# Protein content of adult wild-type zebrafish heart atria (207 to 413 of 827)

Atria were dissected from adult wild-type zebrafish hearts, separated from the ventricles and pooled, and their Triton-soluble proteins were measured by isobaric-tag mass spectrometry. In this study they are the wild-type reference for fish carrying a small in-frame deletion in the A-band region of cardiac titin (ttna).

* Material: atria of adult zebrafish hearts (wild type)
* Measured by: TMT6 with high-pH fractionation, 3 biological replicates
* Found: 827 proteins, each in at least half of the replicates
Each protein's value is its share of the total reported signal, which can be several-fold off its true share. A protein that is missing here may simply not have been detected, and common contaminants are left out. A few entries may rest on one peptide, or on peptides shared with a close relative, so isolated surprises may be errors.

| gene name | description | share (%) |
| --- | --- | --- |
| slc25a12 |  | 0.067 |
| aldh4a1 |  | 0.066 |
| hspd1 | 60 kDa heat shock protein, mitochondrial | 0.066 |
| mtap | S-methyl-5'-thioadenosine phosphorylase | 0.065 |
| ndufa6 |  | 0.064 |
| crip2l |  | 0.064 |
| zgc:162944 | Uncharacterized protein LOC569993 | 0.064 |
| mccc1 |  | 0.063 |
| c3a.2 |  | 0.063 |
| aldh6a1 | Methylmalonate-semialdehyde/malonate-semialdehyde dehydrogenase [acylating], mitochondrial | 0.063 |
| mlycd | Malonyl-CoA decarboxylase, mitochondrial | 0.062 |
| krt18 | Keratin, type I cytoskeletal 18 | 0.062 |
| anp32a | Acidic leucine-rich nuclear phosphoprotein 32 family member A | 0.062 |
| txna | Thioredoxin | 0.061 |
| atp5f1d |  | 0.061 |
| gcat | 2-amino-3-ketobutyrate coenzyme A ligase, mitochondrial | 0.06 |
| sptan1 |  | 0.06 |
| anxa1a | Annexin | 0.06 |
| acta1b |  | 0.06 |
| mccc2 |  | 0.059 |
| pgm1 |  | 0.059 |
| acsl1b | Long-chain-fatty-acid--CoA ligase | 0.059 |
| ivd |  | 0.059 |
| popdc2 |  | 0.059 |
| ahcy | adenosylhomocysteinase | 0.059 |
| prdx3 |  | 0.059 |
| ndufs6 |  | 0.058 |
| ndufa10 |  | 0.058 |
| fhl1a |  | 0.056 |
| cox7a1 |  | 0.055 |
| csrp3 | Cysteine and glycine-rich protein 1 | 0.055 |
| ndufs5 | NADH dehydrogenase [ubiquinone] iron-sulfur protein 5 | 0.055 |
| mpc2a |  | 0.055 |
| ldb3b | LIM domain-binding 3b | 0.055 |
| zgc:56235 | Non-selective voltage-gated ion channel VDAC3 | 0.054 |
| hsd17b10 | 3-hydroxyacyl-CoA dehydrogenase type-2 | 0.054 |
| gstp1 |  | 0.054 |
| ndufa5 | NADH dehydrogenase [ubiquinone] 1 alpha subcomplex subunit 5 | 0.054 |
| atp1b1a |  | 0.054 |
| ampd3b | AMP deaminase | 0.053 |
| idh3g | Isocitrate dehydrogenase [NAD] subunit, mitochondrial | 0.053 |
| ndufa7 | NADH dehydrogenase [ubiquinone] 1 alpha subcomplex subunit 7 | 0.053 |
| nipsnap2 | Protein NipSnap homolog 2 | 0.053 |
| sod2 | Superoxide dismutase | 0.052 |
| dlst |  | 0.052 |
| vdac1 | Non-selective voltage-gated ion channel VDAC1 | 0.051 |
| cast |  | 0.05 |
| tpm3 | Tropomyosin 3 | 0.049 |
| uqcrc2a | Ubiquinol-cytochrome c reductase core protein 2a | 0.048 |
| ndufv2 | NADH dehydrogenase [ubiquinone] flavoprotein 2, mitochondrial | 0.048 |
| arhgdia |  | 0.048 |
| gatd3 | Glutamine amidotransferase-like class 1 domain-containing protein 3, mitochondrial | 0.047 |
| mgarpa | Si:ch211-235e9.8 | 0.046 |
| vtg7 |  | 0.046 |
| rpl5b |  | 0.046 |
| ndufs8a | NADH dehydrogenase [ubiquinone] iron-sulfur protein 8, mitochondrial | 0.046 |
| cp |  | 0.046 |
| synm |  | 0.046 |
| tomm22 | Mitochondrial import receptor subunit TOM22 homolog | 0.045 |
| cpt1ab |  | 0.045 |
| hibadhb |  | 0.045 |
| ndufb7 | NADH dehydrogenase [ubiquinone] 1 beta subcomplex subunit 7 | 0.045 |
| sdhb | Succinate dehydrogenase [ubiquinone] iron-sulfur subunit, mitochondrial | 0.045 |
| ckmt2a | Creatine kinase S-type, mitochondrial | 0.045 |
| cyb5r1 |  | 0.045 |
| ldb3a |  | 0.044 |
| calm1a | Calmodulin | 0.043 |
| capns1b |  | 0.043 |
| ywhaz | 14-3-3 protein zeta/delta | 0.043 |
| hspb7 |  | 0.043 |
| vcp | Transitional endoplasmic reticulum ATPase | 0.043 |
| chchd6b |  | 0.043 |
| clic4 | Chloride intracellular channel 4 | 0.043 |
| calr3a | Calreticulin | 0.042 |
| gnao1a | Guanine nucleotide-binding protein G(o) subunit alpha | 0.042 |
| rpl10 | Large ribosomal subunit protein uL16 | 0.042 |
| fkbp1aa | peptidylprolyl isomerase | 0.042 |
| bckdha | 2-oxoisovalerate dehydrogenase subunit alpha | 0.042 |
| suclg1 |  | 0.042 |
| tuba8l2 | Tubulin alpha chain | 0.041 |
| slc25a11 |  | 0.041 |
| cox6a2 | Cytochrome c oxidase subunit | 0.041 |
| anxa4 | Annexin | 0.041 |
| acsf2 | Medium-chain acyl-CoA ligase ACSF2, mitochondrial | 0.04 |
| me2 | Malic enzyme | 0.04 |
| ppiaa |  | 0.04 |
| psma6a | Proteasome subunit alpha type | 0.04 |
| ndufs3 |  | 0.039 |
| ywhaqb | 14-3-3 protein theta | 0.039 |
| smyhc2 |  | 0.039 |
| serpina7 |  | 0.039 |
| acads | Short-chain specific acyl-CoA dehydrogenase, mitochondrial | 0.038 |
| ahsg1 |  | 0.038 |
| lmnb2 | Lamin-B2 | 0.038 |
| zgc:123103 |  | 0.038 |
| cavin2b | Caveolae-associated protein 2b | 0.038 |
| pfkla |  | 0.038 |
| aldh9a1a | 4-trimethylaminobutyraldehyde dehydrogenase A | 0.038 |
| p4hb | Protein disulfide-isomerase | 0.038 |
| anxa6 |  | 0.038 |
| khdrbs1a |  | 0.038 |
| etfdh | Electron transfer flavoprotein-ubiquinone oxidoreductase | 0.038 |
| hsp90a.1 | Heat shock protein HSP 90-alpha 1 | 0.038 |
| hsdl2 | Hydroxysteroid dehydrogenase-like protein 2 | 0.037 |
| fam162b | Protein FAM162B | 0.037 |
| mvp | Major vault protein | 0.037 |
| cfl1 | Cofilin-1 | 0.036 |
| mpc2b |  | 0.036 |
| serpina1 | Alpha-1-antitrypsin precursor | 0.035 |
| pfkpb |  | 0.035 |
| apoeb | Apolipoprotein Eb | 0.035 |
| ndufv1 | NADH dehydrogenase [ubiquinone] flavoprotein 1, mitochondrial | 0.034 |
| ndufb9 | NADH dehydrogenase [ubiquinone] 1 beta subcomplex subunit 9 | 0.034 |
| kgd4 | 28S ribosomal protein S36, mitochondrial | 0.034 |
| cltca | Clathrin heavy chain | 0.034 |
| ywhah | 14-3-3 protein eta | 0.034 |
| vtg4 |  | 0.033 |
| uqcrq | Cytochrome b-c1 complex subunit 8 | 0.033 |
| cox5ba |  | 0.032 |
| ndufa4 | Cytochrome c oxidase subunit NDUFA4 | 0.032 |
| adprhl1 | Inactive ADP-ribosyltransferase arh2 | 0.032 |
| decr1 |  | 0.032 |
| flot2a | Flotillin-2a | 0.031 |
| fabp3 | Fatty acid-binding protein 3, muscle and heart | 0.031 |
| blvrb |  | 0.03 |
| nme2b.1 |  | 0.03 |
| apcs |  | 0.03 |
| rpsa | Small ribosomal subunit protein uS2 | 0.03 |
| ndufb8 | NADH dehydrogenase [ubiquinone] 1 beta subcomplex subunit 8, mitochondrial | 0.03 |
| eif4h | Eukaryotic translation initiation factor 4H | 0.03 |
| pfn2a | Profilin | 0.03 |
| flnca | Filamin C, gamma a (actin-binding protein 280) | 0.03 |
| s100u | S100 calcium-binding protein U | 0.029 |
| glrx |  | 0.029 |
| pdia3 |  | 0.029 |
| krt18b |  | 0.029 |
| ahcyl1 | Adenosylhomocysteinase-like 1 | 0.029 |
| cbr1 | carbonyl reductase (NADPH) | 0.029 |
| aldh1a2 |  | 0.028 |
| myoz2b | Myozenin 2b | 0.028 |
| nppb | Natriuretic peptide B | 0.028 |
| rtn3 | Reticulon | 0.028 |
| aqp8a.1 | Aqp8a protein | 0.028 |
| idh3b |  | 0.027 |
| rpl4 | Ribosomal protein L4 | 0.027 |
| ndrg2 | Protein NDRG2 | 0.026 |
| stip1 | Stress-induced-phosphoprotein 1 | 0.026 |
| chchd6a | MICOS complex subunit mic25a | 0.026 |
| cpt2 | Carnitine O-palmitoyltransferase 2, mitochondrial | 0.026 |
| retsat | All-trans-retinol 13,14-reductase | 0.026 |
| atp1b3b | Sodium/potassium-transporting ATPase subunit beta | 0.025 |
| rbm4.3 | RNA-binding motif protein 4.3 | 0.025 |
| c9 | Complement component C9 | 0.025 |
| bsg | Basigin | 0.025 |
| plg | Plasminogen | 0.025 |
| hibch | 3-hydroxyisobutyryl-CoA hydrolase, mitochondrial | 0.025 |
| ptgr1 |  | 0.025 |
| rpl34 | Large ribosomal subunit protein eL34 | 0.025 |
| ponzr1 | Plac8 onzin-related protein 1 | 0.025 |
| fgb | Fibrinogen beta chain | 0.025 |
| dhrs1 | Dehydrogenase/reductase (SDR family) member 1 | 0.025 |
| phka1b |  | 0.025 |
| smpx | Small muscular protein | 0.025 |
| taldo1 |  | 0.025 |
| ybx1 | Y-box-binding protein 1 | 0.025 |
| vtg5 |  | 0.025 |
| cox7a2a |  | 0.024 |
| rab11ba |  | 0.024 |
| zgc:152830 |  | 0.024 |
| tpt1 | Translationally-controlled tumor protein homolog | 0.024 |
| cct4 | T-complex protein 1 subunit delta | 0.024 |
| rras2 | RAS-related 2 | 0.024 |
| uba1 |  | 0.024 |
| cfl2 | Cofilin 2 (Muscle) | 0.024 |
| SUCLG2 |  | 0.024 |
| c5 | Complement C5 | 0.023 |
| actba | Actin, cytoplasmic 1 | 0.023 |
| anxa11b |  | 0.023 |
| agla | Glycogen debranching enzyme | 0.023 |
| gpx1a |  | 0.022 |
| eif4a1b |  | 0.022 |
| myo1d | Unconventional myosin-Id | 0.022 |
| rab10 | small monomeric GTPase | 0.022 |
| mcamb |  | 0.022 |
| zyx | Zyxin | 0.022 |
| sfxn3 |  | 0.022 |
| acadl |  | 0.022 |
| ubb |  | 0.022 |
| capzb | F-actin-capping protein subunit beta | 0.021 |
| acadsb | Short/branched chain specific acyl-CoA dehydrogenase, mitochondrial | 0.021 |
| adsl |  | 0.021 |
| acss1 | Acetyl-coenzyme A synthetase | 0.021 |
| ywhaqa | Tyrosine 3-monooxygenase/tryptophan 5-monooxygenase activation protein, theta polypeptide a | 0.021 |
| smtnl1 | Smoothelin-like 1 | 0.021 |
| rtn4a | Reticulon | 0.021 |
| wbp4 |  | 0.021 |
| acot20 | Acyl-CoA thioesterase 20 | 0.02 |
| cirbpa | Cold-inducible RNA-binding protein A | 0.02 |
| ndufs7 |  | 0.02 |
| psma8 | Proteasome subunit alpha type | 0.02 |
| cnn2 |  | 0.02 |
| glrx5 | Glutaredoxin-related protein 5, mitochondrial | 0.02 |
| ddt |  | 0.019 |
| trmt2a |  | 0.019 |
| actn4 |  | 0.019 |
| anxa5b |  | 0.019 |
| cox17 | Cytochrome c oxidase copper chaperone | 0.019 |